## Schizosaccharomyces pombe Cytosine-containing mismatch-binding protein 1 (cmb1) [Q10241]

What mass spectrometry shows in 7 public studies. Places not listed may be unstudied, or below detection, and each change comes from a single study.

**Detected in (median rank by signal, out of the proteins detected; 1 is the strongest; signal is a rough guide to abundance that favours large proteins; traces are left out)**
- cultured cells — no. 790 of 1800 (4 studies, 510 to 1300)

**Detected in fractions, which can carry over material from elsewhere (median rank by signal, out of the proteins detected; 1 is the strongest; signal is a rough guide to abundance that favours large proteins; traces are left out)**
- cultured cells, culture medium — no. 620 of 2800 (1 study)

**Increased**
- thiamine (3 h, slp1 repression) vs no thiamine (3 h) — fission yeast p41-nmt1:slp1 cells grown in EMM — 1.6-fold (n=4)
- thiamine (4 h, slp1 repression) vs 0 h — fission yeast p41-nmt1:slp1 cells grown in EMM — 2-fold (n=4)
- thiamine (5 h, slp1 repression) vs 0 h — fission yeast p41-nmt1:slp1 cells grown in EMM — 2.1-fold (n=4)
- thiamine (6 h, slp1 repression) vs 0 h — fission yeast p41-nmt1:slp1 cells grown in EMM — 2.4-fold (n=4)
- phosphate-free medium for 4 h vs before starvation — Schizosaccharomyces pombe whole-cell lysates — 1.5-fold
- phosphate-free medium for 8 h vs before starvation — Schizosaccharomyces pombe whole-cell lysates — 2-fold
- phosphate-free medium for 12 h vs before starvation — Schizosaccharomyces pombe whole-cell lysates — 2.2-fold
- phosphate-free medium for 24 h vs before starvation — Schizosaccharomyces pombe whole-cell lysates — 2.9-fold

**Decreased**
- phosphate starvation for 12 h vs phosphate-replete medium — culture medium of Schizosaccharomyces pombe cells grown in defined synthetic medium for 12 h — 1.7-fold (n=3)

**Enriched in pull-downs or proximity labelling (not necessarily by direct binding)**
- Ino80-3HA pull-down vs untagged control — anti-HA pull-downs from fission yeast cells — 5.2-fold (n=3)